# Schizosaccharomyces pombe mug58 (Uncharacterized kinase mug58) [Q9UUH3]

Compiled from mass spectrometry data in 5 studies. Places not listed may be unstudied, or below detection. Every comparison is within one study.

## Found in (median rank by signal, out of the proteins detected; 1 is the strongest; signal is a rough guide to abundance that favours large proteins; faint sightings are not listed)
• cultured cells; #1100 of 2400 (3 studies, 1100 to 1500)

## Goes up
• Schizosaccharomyces pombe whole-cell lysates; phosphate-free medium for 8 h vs before starvation: 1.4x
• Schizosaccharomyces pombe whole-cell lysates; phosphate-free medium for 12 h vs before starvation: 1.4x
• Schizosaccharomyces pombe whole-cell lysates; phosphate-free medium for 24 h vs before starvation: 1.4x
• culture medium of Schizosaccharomyces pombe cells grown in defined synthetic medium for 12 h; phosphate starvation for 12 h vs phosphate-replete medium: 3.9x (n=3)